== Aminotransferase (Os05g0475400), Oryza sativa ==

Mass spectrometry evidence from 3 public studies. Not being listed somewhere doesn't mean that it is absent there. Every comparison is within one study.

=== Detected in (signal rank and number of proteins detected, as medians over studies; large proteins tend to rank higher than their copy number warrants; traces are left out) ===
• leaf: #2800 of 7700 (2 studies, 2500 to 3100)
• shoot: #2400 of 4300 (1 study)
• shoot (Oryza sativa with Rhizoctonia solani): #2500 of 4300 (1 study)

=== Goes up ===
• 150 mM NaCl (12 h) vs untreated [leaves of two-week-old hydroponically grown rice plants]: 1.8-fold (n=3)

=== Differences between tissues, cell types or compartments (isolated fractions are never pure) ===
• seed vs leaf [Oryza sativa]: 3.4-fold lower (n=3)